## phosphatidylinositol 3- and 4-kinase (TGGT1_296010) in Toxoplasma gondii

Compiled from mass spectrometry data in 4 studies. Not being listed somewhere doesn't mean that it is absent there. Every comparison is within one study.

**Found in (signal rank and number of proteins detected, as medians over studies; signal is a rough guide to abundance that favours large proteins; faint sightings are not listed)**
- tachyzoites — no. 1600 of 4800 (2 studies, 1500 to 1700)
- cultured cells — no. 1800 of 2600 (1 study)

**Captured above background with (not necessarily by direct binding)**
- TgTEP-TurboID vs wild type, 30 min biotin, in streptavidin pull-downs of biotinylated proteins from Toxoplasma gondii RH tachyzoites: 12-fold (n=3)